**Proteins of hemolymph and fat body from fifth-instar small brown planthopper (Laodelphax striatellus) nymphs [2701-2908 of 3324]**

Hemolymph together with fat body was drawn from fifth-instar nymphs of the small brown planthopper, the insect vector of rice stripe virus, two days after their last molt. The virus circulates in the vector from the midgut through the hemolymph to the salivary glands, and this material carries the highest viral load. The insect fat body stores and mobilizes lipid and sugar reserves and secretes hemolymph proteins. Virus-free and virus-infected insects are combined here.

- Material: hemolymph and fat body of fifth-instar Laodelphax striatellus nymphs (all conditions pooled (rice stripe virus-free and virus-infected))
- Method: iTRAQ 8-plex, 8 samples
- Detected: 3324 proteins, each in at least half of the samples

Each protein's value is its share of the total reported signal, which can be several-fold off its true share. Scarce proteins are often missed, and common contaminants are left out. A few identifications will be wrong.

- Cluster-7591.23784 XP_022192769.1 sulfotransferase 1C4-like from Nilaparvata lugens — 48 ppm
- Cluster-7591.306 XP_022205726.1 ARF GTPase-activating protein GIT1 isoform X2 from Nilaparvata lugens — 48 ppm
- Cluster-7591.12507 XP_018905068.1 PREDICTED: collagen alpha-5..IV.. chain isoform X1 from Bemisia tabaci — 48 ppm
- Cluster-7591.13561 XP_022176996.1 zinc finger protein 883-like isoform X2 from Myzus persicae — 48 ppm
- Cluster-7591.7150 XP_022201785.1 peptidyl-tRNA hydrolase ICT1, mitochondrial from Nilaparvata lugens — 48 ppm
- Cluster-7591.17938 XP_014288469.1 protein suppressor of forked isoform X2 from Halyomorpha halys — 48 ppm
- Cluster-9378.0 XP_022188263.1 neuronal acetylcholine receptor subunit alpha-7-like from Nilaparvata lugens — 48 ppm
- Cluster-6185.0 XP_022204535.1 coatomer subunit delta-like from Nilaparvata lugens — 48 ppm
- Cluster-10523.0 XP_004346696.1 calcium-binding protein NCS-1 from Capsaspora owczarzaki — 48 ppm
- Cluster-7591.23677 PFX32750.1 UTP--glucose-1-phosphate uridylyltransferase from Stylophora pistillata — 48 ppm
- Cluster-7591.431 XP_022196147.1 uncharacterized protein LOC111053520 from Nilaparvata lugens — 48 ppm
- Cluster-4658.0 XP_022205337.1 60S ribosomal protein L23-A-like from Nilaparvata lugens — 48 ppm
- Cluster-7591.12721 ASL04977.1 EF-hand motif protein from Nilaparvata lugens — 48 ppm
- Cluster-7591.7642 XP_022196620.1 uncharacterized protein LOC111053975 isoform X1 from Nilaparvata lugens — 48 ppm
- Cluster-1018.0 CEP00783.1 hypothetical protein PBRA_008095 from Plasmodiophora brassicae — 47 ppm
- Cluster-2003.0 EGG22728.1 prohibitin from Cavenderia fasciculata — 47 ppm
- Cluster-7591.22045 XP_022203338.1 exosome complex component rrp45-like from Nilaparvata lugens — 47 ppm
- Cluster-8717.0 XP_022087362.1 probable 60S ribosomal protein L37-A isoform X2 from Acanthaster planci — 47 ppm
- Cluster-7591.18607 XP_022196797.1 protein TBRG4 from Nilaparvata lugens — 47 ppm
- Cluster-7591.6744 XP_022188307.1 lysosomal-trafficking regulator-like from Nilaparvata lugens — 47 ppm
- Cluster-7591.20371 XP_022199940.1 3-ketodihydrosphingosine reductase-like from Nilaparvata lugens — 47 ppm
- Cluster-7591.6274 XP_022195163.1 GATOR complex protein MIOS-B isoform X2 from Nilaparvata lugens — 47 ppm
- Cluster-7591.3988 XP_018914199.1 PREDICTED: uncharacterized protein LOC109042090 from Bemisia tabaci — 47 ppm
- Cluster-7591.14054 XP_022187016.1 LOW QUALITY PROTEIN: trithorax group protein osa-like from Nilaparvata lugens — 47 ppm
- Cluster-7591.11983 XP_018909031.1 PREDICTED: 60 kDa heat shock protein, mitochondrial from Bemisia tabaci — 47 ppm
- Cluster-7591.2601 ANJ04670.1 myoneurin-like protein from Nilaparvata lugens — 47 ppm
- Cluster-7591.17444 XP_022198594.1 ragulator complex protein LAMTOR2-like from Nilaparvata lugens — 47 ppm
- Cluster-11457.0 XP_022186100.1 aspartate--tRNA ligase, cytoplasmic-like from Nilaparvata lugens — 47 ppm
- Cluster-6184.0 XP_021339492.1 40S ribosomal protein S17-B-like, partial from Mizuhopecten yessoensis — 47 ppm
- Cluster-7591.11625 ALG36156.1 chemosensory protein 3 from Sclerodermus sp. MQW-2015 — 47 ppm
- Cluster-7804.2 XP_004350264.1 Mov34..MPN..PAD-1 family protein from Cavenderia fasciculata — 47 ppm
- Cluster-7237.0 PAA57783.1 hypothetical protein BOX15_Mlig006793g1, partial from Macrostomum lignano — 47 ppm
- Cluster-7591.19459 XP_022186657.1 iron-sulfur protein NUBPL-like from Nilaparvata lugens — 47 ppm
- Cluster-7591.18520 XP_022192342.1 F-actin-capping protein subunit alpha-like from Nilaparvata lugens — 47 ppm
- Cluster-7591.18208 XP_021916855.1 uncharacterized protein YJR142W isoform X2 from Zootermopsis nevadensis — 47 ppm
- Cluster-7591.12260 XP_022200422.1 serine..threonine-protein kinase 26 isoform X3 from Nilaparvata lugens — 47 ppm
- Cluster-7591.11893 XP_022187620.1 39S ribosomal protein L18, mitochondrial from Nilaparvata lugens — 47 ppm
- Cluster-1159.0 XP_004346816.2 TATA box binding protein ..TBP..-associated factor from Capsaspora owczarzaki — 47 ppm
- Cluster-6408.0 ABR27889.1 40S ribosomal protein S29 from Triatoma infestans — 47 ppm
- Cluster-7591.11600 XP_022201836.1 dihydropyrimidinase isoform X3 from Nilaparvata lugens — 47 ppm
- Cluster-7591.16828 XP_022187534.1 cytochrome b5-related protein-like from Nilaparvata lugens — 47 ppm
- Cluster-7591.5400 XP_022198894.1 LOW QUALITY PROTEIN: coiled-coil domain-containing protein 6-like from Nilaparvata lugens — 46 ppm
- Cluster-7591.16039 XP_022203613.1 ectonucleotide pyrophosphatase..phosphodiesterase family member 5-like isoform X2 from Nilaparvata lugens — 46 ppm
- Cluster-7591.14009 XP_022203050.1 H..+....Cl..-.. exchange transporter 7-like from Nilaparvata lugens — 46 ppm
- Cluster-7591.16090 XP_022200011.1 growth hormone-inducible transmembrane protein-like from Nilaparvata lugens — 46 ppm
- Cluster-2079.0 XP_014159992.1 60S ribosomal protein L37a from Sphaeroforma arctica — 46 ppm
- Cluster-7591.8637 XP_022184964.1 programmed cell death protein 10 from Nilaparvata lugens — 46 ppm
- Cluster-7591.5428 XP_022186325.1 LOW QUALITY PROTEIN: semaphorin-5B from Nilaparvata lugens — 46 ppm
- Cluster-7591.4135 AQT27188.1 putative kynurenine--oxoglutarate transaminase from Nilaparvata lugens — 46 ppm
- Cluster-7591.21804 EPY19967.1 molecular chaperone DnaK from Strigomonas culicis — 46 ppm
- Cluster-12574.0 XP_022809354.1 protein SEC13 homolog isoform X1 from Stylophora pistillata — 46 ppm
- Cluster-7591.7767 XP_022200589.1 nucleoprotein TPR-like from Nilaparvata lugens — 46 ppm
- Cluster-7591.6552 XP_022207402.1 LIM and senescent cell antigen-like-containing domain protein 1 isoform X1 from Nilaparvata lugens — 46 ppm
- Cluster-7591.13955 XP_022189455.1 plexin domain-containing protein 1 from Nilaparvata lugens — 46 ppm
- Cluster-7591.17062 XP_022185212.1 double-stranded RNA-specific editase Adar isoform X1 from Nilaparvata lugens — 46 ppm
- Cluster-7591.3399 XP_014291866.1 myogenesis-regulating glycosidase isoform X3 from Halyomorpha halys — 46 ppm
- Cluster-7591.14760 XP_022188647.1 CCR4-NOT transcription complex subunit 7 from Nilaparvata lugens — 46 ppm
- Cluster-2753.0 XP_022190274.1 uncharacterized protein LOC111048651 from Nilaparvata lugens — 46 ppm
- Cluster-7591.18881 XP_022197451.1 transcriptional repressor protein YY1-like from Nilaparvata lugens — 46 ppm
- Cluster-7591.5684 XP_022188370.1 graves disease carrier protein-like isoform X2 from Nilaparvata lugens — 46 ppm
- Cluster-6155.0 XP_022188214.1 neither inactivation nor afterpotential protein C-like from Nilaparvata lugens — 46 ppm
- Cluster-7591.19469 XP_022189661.1 motile sperm domain-containing protein 1-like from Nilaparvata lugens — 46 ppm
- Cluster-12327.0 XP_022195986.1 transmembrane protein 209 from Nilaparvata lugens — 46 ppm
- Cluster-7591.22426 XP_022200919.1 RAC serine..threonine-protein kinase from Nilaparvata lugens — 46 ppm
- Cluster-7591.5755 XP_022206599.1 eukaryotic translation initiation factor 4H-like from Nilaparvata lugens — 46 ppm
- Cluster-7591.20784 XP_022198357.1 uncharacterized protein LOC111055454 from Nilaparvata lugens — 46 ppm
- Cluster-7591.7245 XP_022198105.1 ATPase ASNA1 homolog from Nilaparvata lugens — 45 ppm
- Cluster-7591.6435 XP_022198497.1 dehydrodolichyl diphosphate synthase complex subunit DHDDS-like from Nilaparvata lugens — 45 ppm
- Cluster-8446.0 XP_022191607.1 GTPase-activating protein and VPS9 domain-containing protein 1 from Nilaparvata lugens — 45 ppm
- Cluster-7591.23281 XP_022194348.1 uncharacterized protein LOC111052041 from Nilaparvata lugens — 45 ppm
- Cluster-7591.19572 XP_022199628.1 N-acetylgalactosamine kinase-like from Nilaparvata lugens — 45 ppm
- Cluster-7591.13934 KDR18785.1 TAPT1-like protein from Zootermopsis nevadensis — 45 ppm
- Cluster-5919.0 XP_022643895.1 ATPase ASNA1 homolog from Varroa destructor — 45 ppm
- Cluster-7591.16623 XP_022206288.1 ER membrane protein complex subunit 3 from Nilaparvata lugens — 45 ppm
- Cluster-7844.0 KXJ16490.1 Exosome complex component MTR3 from Exaiptasia pallida — 45 ppm
- Cluster-7591.18851 XP_022188471.1 cyclin-T2-like from Nilaparvata lugens — 45 ppm
- Cluster-7591.11956 XP_022198407.1 acidic leucine-rich nuclear phosphoprotein 32 family member A from Nilaparvata lugens — 45 ppm
- Cluster-7591.9477 XP_022188536.1 proteasome subunit alpha type-5 from Nilaparvata lugens — 45 ppm
- Cluster-7591.1760 XP_022185087.1 ankyrin repeat and zinc finger domain-containing protein 1-like from Nilaparvata lugens — 45 ppm
- Cluster-7591.22831 XP_022188375.1 peptidyl-prolyl cis-trans isomerase-like 4 from Nilaparvata lugens — 45 ppm
- Cluster-6464.0 XP_004336484.1 PCI domain containing protein from Acanthamoeba castellanii — 45 ppm
- Cluster-7591.14040 XP_022203097.1 uncharacterized protein LOC111059782 from Nilaparvata lugens — 45 ppm
- Cluster-7591.15895 XP_022193636.1 PITH domain-containing protein CG6153 from Nilaparvata lugens — 45 ppm
- Cluster-6732.0 from Dugesia japonica — 45 ppm
- Cluster-7591.11179 XP_022188831.1 uncharacterized protein LOC111047393 from Nilaparvata lugens — 45 ppm
- Cluster-7591.17499 XP_022196583.1 3-hydroxyisobutyrate dehydrogenase, mitochondrial isoform X1 from Nilaparvata lugens — 45 ppm
- Cluster-7591.11763 XP_022199455.1 translin-like from Nilaparvata lugens — 45 ppm
- Cluster-2931.0 XP_022202266.1 proliferating cell nuclear antigen-like from Nilaparvata lugens — 45 ppm
- Cluster-11426.3 XP_022200958.1 protein msta-like, partial from Nilaparvata lugens — 45 ppm
- Cluster-6332.0 KRZ68194.1 U3 small nucleolar RNA-associated protein 15 -like protein, partial from Trichinella papuae — 45 ppm
- Cluster-7591.4275 XP_022186385.1 SET and MYND domain-containing protein 5 from Nilaparvata lugens — 45 ppm
- Cluster-7591.16177 XP_022187475.1 uncharacterized protein LOC111046273 isoform X1 from Nilaparvata lugens — 45 ppm
- Cluster-3989.0 XP_004347830.1 hypothetical protein CAOG_04005 from Capsaspora owczarzaki — 45 ppm
- Cluster-7591.4158 XP_022914679.1 uncharacterized protein LOC111425132 from Onthophagus taurus — 45 ppm
- Cluster-7591.17955 XP_022186833.1 LOW QUALITY PROTEIN: serine..threonine-protein kinase SMG1-like from Nilaparvata lugens — 45 ppm
- Cluster-7591.15244 XP_022193907.1 calmodulin-like protein 4 from Nilaparvata lugens — 45 ppm
- Cluster-7591.19793 XP_022195140.1 mitogen-activated protein kinase kinase kinase 4 from Nilaparvata lugens — 45 ppm
- Cluster-3106.0 XP_022192650.1 HEAT repeat-containing protein 3 from Nilaparvata lugens — 45 ppm
- Cluster-3385.0 XP_022288108.1 hexokinase-2-like isoform X2 from Crassostrea virginica — 45 ppm
- Cluster-7591.10430 AID60337.1 trypsin-3, partial from Nilaparvata lugens — 45 ppm
- Cluster-7591.19610 XP_022916451.1 glutathione hydrolase 1 proenzyme-like isoform X2 from Onthophagus taurus — 45 ppm
- Cluster-11766.0 CEM14027.1 unnamed protein product from Vitrella brassicaformis — 44 ppm
- Cluster-7591.14292 XP_022189519.1 transmembrane protein 104 homolog from Nilaparvata lugens — 44 ppm
- Cluster-7591.23355 XP_022185592.1 testis-specific serine..threonine-protein kinase 3 from Nilaparvata lugens — 44 ppm
- Cluster-7591.12821 XP_023727187.1 ecotropic viral integration site 5 ortholog isoform X5 from Cryptotermes secundus — 44 ppm
- Cluster-5508.0 XP_009495214.1 hypothetical protein H696_03051 from Fonticula alba — 44 ppm
- Cluster-7591.22414 XP_023702441.1 WD repeat-containing protein 47 isoform X3 from Cryptotermes secundus — 44 ppm
- Cluster-7591.17990 XP_022197050.1 alpha-mannosidase 2 from Nilaparvata lugens — 44 ppm
- Cluster-7591.10115 XP_015586240.1 PREDICTED: charged multivesicular body protein 4c from Cephus cinctus — 44 ppm
- Cluster-7591.10789 XP_014237177.2 uncharacterized protein LOC106659257 from Trichogramma pretiosum — 44 ppm
- Cluster-7591.3579 XP_022198684.1 muscle-specific protein 20 from Nilaparvata lugens — 44 ppm
- Cluster-7591.18709 XP_022187881.1 uncharacterized protein LOC111046606 from Nilaparvata lugens — 44 ppm
- Cluster-7591.18642 XP_022198603.1 hsp70-Hsp90 organizing protein 3-like from Nilaparvata lugens — 44 ppm
- Cluster-7591.6894 XP_023704993.1 uncharacterized protein LOC111863169 from Cryptotermes secundus — 44 ppm
- Cluster-12054.0 XP_022197632.1 UDP-glucuronosyltransferase 2C1-like from Nilaparvata lugens — 44 ppm
- Cluster-7591.20014 XP_021933810.1 tyrosine-protein phosphatase Lar isoform X3 from Zootermopsis nevadensis — 44 ppm
- Cluster-9710.0 XP_022196730.1 cytochrome c oxidase subunit 4, mitochondrial-like from Nilaparvata lugens — 44 ppm
- Cluster-7591.16074 XP_022203162.1 putative inositol monophosphatase 3 from Nilaparvata lugens — 44 ppm
- Cluster-7591.20551 XP_022187680.1 mitochondrial folate transporter..carrier from Nilaparvata lugens — 44 ppm
- Cluster-7591.9029 XP_022207468.1 uncharacterized protein LOC111064101 from Nilaparvata lugens — 44 ppm
- Cluster-7591.13757 XP_022199591.1 glucose-6-phosphate exchanger SLC37A2-like isoform X1 from Nilaparvata lugens — 44 ppm
- Cluster-7591.20218 XP_022186844.1 WD repeat-containing protein 75, partial from Nilaparvata lugens — 44 ppm
- Cluster-7591.21612 XP_022190794.1 LOW QUALITY PROTEIN: decaprenyl-diphosphate synthase subunit 2 from Nilaparvata lugens — 44 ppm
- Cluster-7591.4553 XP_022205819.1 venom serine carboxypeptidase-like from Nilaparvata lugens — 44 ppm
- Cluster-8689.0 XP_022205263.1 actin-related protein 2..3 complex subunit 2-like from Nilaparvata lugens — 44 ppm
- Cluster-7591.18837 XP_022199475.1 dystrophin-like from Nilaparvata lugens — 44 ppm
- Cluster-7591.8480 XP_022207418.1 neutral and basic amino acid transport protein rBAT-like from Nilaparvata lugens — 43 ppm
- Cluster-7591.16370 XP_022188362.1 pre-mRNA-processing factor 40 homolog A-like, partial from Nilaparvata lugens — 43 ppm
- Cluster-7591.19543 XP_002431366.1 brg-1 associated factor, putative from Pediculus humanus — 43 ppm
- Cluster-5947.0 XP_022116756.1 uncharacterized protein LOC110994439 from Pieris rapae — 43 ppm
- Cluster-7591.20652 XP_022207572.1 E3 ubiquitin-protein ligase Bre1 isoform X2 from Nilaparvata lugens — 43 ppm
- Cluster-9290.0 XP_004367353.1 sulfate adenylyltransferase from Cavenderia fasciculata — 43 ppm
- Cluster-7591.6128 XP_022207658.1 peroxisomal membrane protein PMP34 from Nilaparvata lugens — 43 ppm
- Cluster-7591.6010 XP_022203378.1 U1 small nuclear ribonucleoprotein 70 kDa-like from Nilaparvata lugens — 43 ppm
- Cluster-7591.14963 XP_022192751.1 glutamyl-tRNA..Gln.. amidotransferase subunit B, mitochondrial from Nilaparvata lugens — 43 ppm
- Cluster-7591.4007 XP_016662946.1 PREDICTED: spectrin beta chain, non-erythrocytic 1 isoform X2 from Acyrthosiphon pisum — 43 ppm
- Cluster-7591.17628 XP_022189298.1 host cell factor 1-like from Nilaparvata lugens — 43 ppm
- Cluster-7591.23648 XP_022193888.1 integrator complex subunit 7 from Nilaparvata lugens — 43 ppm
- Cluster-7591.23889 XP_014286610.1 PDZ and LIM domain protein Zasp isoform X2 from Halyomorpha halys — 43 ppm
- Cluster-7591.4653 PNF36884.1 hypothetical protein B7P43_G08882 from Cryptotermes secundus — 43 ppm
- Cluster-7591.15062 XP_022187579.1 protein kinase DC2 from Nilaparvata lugens — 43 ppm
- Cluster-7591.15635 XP_022188466.1 single-stranded DNA-binding protein 3-like isoform X1 from Nilaparvata lugens — 43 ppm
- Cluster-6876.0 XP_022187318.1 WD repeat-containing protein 89 from Nilaparvata lugens — 43 ppm
- Cluster-7591.2843 XP_021924453.1 myotubularin-related protein 8 isoform X6 from Zootermopsis nevadensis — 43 ppm
- Cluster-7591.11033 XP_022206483.1 multiple inositol polyphosphate phosphatase 1-like from Nilaparvata lugens — 43 ppm
- Cluster-8561.0 PAA50951.1 hypothetical protein BOX15_Mlig011134g2 from Macrostomum lignano — 43 ppm
- Cluster-9281.0 XP_022194270.1 adenosine deaminase-like isoform X1 from Nilaparvata lugens — 43 ppm
- Cluster-7591.11579 PSN57202.1 hypothetical protein C0J52_31487 from Blattella germanica — 43 ppm
- Cluster-5415.0 XP_004338953.1 NADH dehydrogenase, putative from Acanthamoeba castellanii — 43 ppm
- Cluster-7591.20844 XP_022197782.1 uncharacterized protein LOC111054956 from Nilaparvata lugens — 43 ppm
- Cluster-7591.15505 XP_022191824.1 H..+....Cl..-.. exchange transporter 4-like from Nilaparvata lugens — 43 ppm
- Cluster-7591.6721 XP_022196970.1 uncharacterized protein LOC111054287 from Nilaparvata lugens — 43 ppm
- Cluster-7591.14050 XP_022200358.1 zinc finger BED domain-containing protein 1-like isoform X1 from Nilaparvata lugens — 42 ppm
- Cluster-7615.0 KPI92290.1 Serine..threonine-protein phosphatase 2A 56 kDa regulatory subunit alpha isoform from Papilio xuthus — 42 ppm
- Cluster-7591.19164 XP_022202401.1 phosphatidylinositide phosphatase SAC1 from Nilaparvata lugens — 42 ppm
- Cluster-7591.11100 ASL05025.1 hypothetical protein from Nilaparvata lugens — 42 ppm
- Cluster-7591.20660 XP_022187024.1 protein-lysine N-methyltransferase EEF2KMT from Nilaparvata lugens — 42 ppm
- Cluster-7591.20580 XP_022200003.1 uncharacterized protein LOC111056904 from Nilaparvata lugens — 42 ppm
- Cluster-10200.0 XP_019623490.1 PREDICTED: RWD domain-containing protein 1-like isoform X2 from Branchiostoma belcheri — 42 ppm
- Cluster-11016.0 AEG19549.1 glycogen phosphorylase from Trichomonas tenax — 42 ppm
- Cluster-7591.5715 XP_022188185.1 TM2 domain-containing protein almondex from Nilaparvata lugens — 42 ppm
- Cluster-7591.18092 XP_022190224.1 uncharacterized protein LOC111048611 isoform X2 from Nilaparvata lugens — 42 ppm
- Cluster-7591.19528 BAJ78757.1 DNA polymerase delta catalytic subunit from Thrips palmi — 42 ppm
- Cluster-4079.0 XP_022195414.1 catenin delta-2-like from Nilaparvata lugens — 42 ppm
- Cluster-7591.3573 XP_022191652.1 protein DDI1 homolog 2 isoform X2 from Nilaparvata lugens — 42 ppm
- Cluster-7591.8545 XP_022191087.1 valacyclovir hydrolase from Nilaparvata lugens — 42 ppm
- Cluster-8613.1 ELT91235.1 hypothetical protein CAPTEDRAFT_195976 from Capitella teleta — 42 ppm
- Cluster-7591.10134 XP_022187725.1 galactokinase-like from Nilaparvata lugens — 42 ppm
- Cluster-7591.1130 BAO00949.1 ecdysis triggering hormone from Nilaparvata lugens — 42 ppm
- Cluster-1956.0 XP_022189372.1 LOW QUALITY PROTEIN: macoilin-2-like from Nilaparvata lugens — 42 ppm
- Cluster-7591.5724 KZC11714.1 DnaJ like protein subfamily C member 2 from Dufourea novaeangliae — 42 ppm
- Cluster-10170.0 CEO96610.1 hypothetical protein PBRA_005219 from Plasmodiophora brassicae — 42 ppm
- Cluster-7591.21141 XP_022189133.1 autophagy-related protein 9A-like isoform X2 from Nilaparvata lugens — 42 ppm
- Cluster-7591.19245 XP_022191036.1 mono from Nilaparvata lugens — 42 ppm
- Cluster-7591.10575 XP_022193258.1 anoctamin-5-like from Nilaparvata lugens — 41 ppm
- Cluster-10707.0 XP_022207628.1 endoplasmic reticulum metallopeptidase 1-like, partial from Nilaparvata lugens — 41 ppm
- Cluster-7591.7095 XP_022202505.1 protein P21-like from Nilaparvata lugens — 41 ppm
- Cluster-7591.9812 XP_022203030.1 17-beta-hydroxysteroid dehydrogenase 13-like from Nilaparvata lugens — 41 ppm
- Cluster-7591.5751 PSN44665.1 Cytoplasmic tRNA 2-thiolation protein 1 from Blattella germanica — 41 ppm
- Cluster-629.0 XP_022204701.1 mitochondrial-processing peptidase subunit beta-like from Nilaparvata lugens — 41 ppm
- Cluster-1227.0 XP_022196549.1 THO complex subunit 5 homolog A from Nilaparvata lugens — 41 ppm
- Cluster-7591.15753 XP_022192822.1 LOW QUALITY PROTEIN: phosphoinositide 3-kinase regulatory subunit 4-like from Nilaparvata lugens — 41 ppm
- Cluster-7591.20401 XP_022201656.1 exonuclease 3'-5' domain-containing protein 2-like, partial from Nilaparvata lugens — 41 ppm
- Cluster-11769.0 XP_016968439.1 PREDICTED: probable NADP-dependent mannitol dehydrogenase from Drosophila biarmipes — 41 ppm
- Cluster-256.0 XP_004348006.1 hypothetical protein CAOG_04181 from Capsaspora owczarzaki — 41 ppm
- Cluster-7374.0 XP_022193296.1 dynein assembly factor 5, axonemal from Nilaparvata lugens — 41 ppm
- Cluster-3358.0 XP_022193671.1 prolactin regulatory element-binding protein from Nilaparvata lugens — 41 ppm
- Cluster-7591.3237 KGB32692.1 60S ribosomal protein L37, partial from Schistosoma haematobium — 41 ppm
- Cluster-7591.12240 XP_022192200.1 prolyl endopeptidase isoform X1 from Nilaparvata lugens — 41 ppm
- Cluster-7591.17891 XP_022199803.1 sodium-coupled neutral amino acid transporter 9 homolog isoform X1 from Nilaparvata lugens — 41 ppm
- Cluster-7591.917 XP_014271591.1 peripheral plasma membrane protein CASK isoform X7 from Halyomorpha halys — 41 ppm
- Cluster-7591.15336 XP_022204528.1 nipped-B-like protein from Nilaparvata lugens — 41 ppm
- Cluster-7591.13977 XP_022184046.1 vesicle transport through interaction with t-SNAREs homolog 1A from Nilaparvata lugens — 41 ppm
- Cluster-7591.23173 XP_017484791.1 PREDICTED: superoxide dismutase 1 copper chaperone-like from Rhagoletis zephyria — 41 ppm
- Cluster-7591.20683 XP_022199038.1 eukaryotic translation initiation factor 3 subunit J from Nilaparvata lugens — 41 ppm
- Cluster-714.0 XP_022186275.1 uncharacterized protein LOC111045227 from Nilaparvata lugens — 41 ppm
- Cluster-7591.8779 XP_022201830.1 serine..threonine-protein phosphatase 2A activator isoform X1 from Nilaparvata lugens — 41 ppm
- Cluster-7591.11633 XP_022191931.1 regulator of chromosome condensation from Nilaparvata lugens — 40 ppm
- Cluster-12199.0 EER09346.1 conserved hypothetical protein from Perkinsus marinus — 40 ppm
- Cluster-7591.8531 XP_022192893.1 splicing factor 3A subunit 1 from Nilaparvata lugens — 40 ppm
- Cluster-12037.0 XP_022204915.1 putative protein TPRXL from Nilaparvata lugens — 40 ppm
- Cluster-12600.0 KXJ09927.1 U3 small nucleolar RNA-interacting protein 2 from Exaiptasia pallida — 40 ppm
- Cluster-7591.3242 XP_022197709.1 probable dolichol-phosphate mannosyltransferase from Nilaparvata lugens — 40 ppm
- Cluster-7591.14166 XP_022201469.1 ubiquitin-fold modifier 1 from Nilaparvata lugens — 40 ppm
- Cluster-7591.15754 PNF29121.1 hypothetical protein B7P43_G12624 from Cryptotermes secundus — 40 ppm
- Cluster-7591.20310 XP_022205460.1 uncharacterized protein LOC111062068 from Nilaparvata lugens — 40 ppm
- Cluster-3520.0 XP_001745439.1 hypothetical protein from Monosiga brevicollis — 40 ppm
- Cluster-7591.9158 XP_022194241.1 cytoplasmic polyadenylation element-binding protein 1-A from Nilaparvata lugens — 40 ppm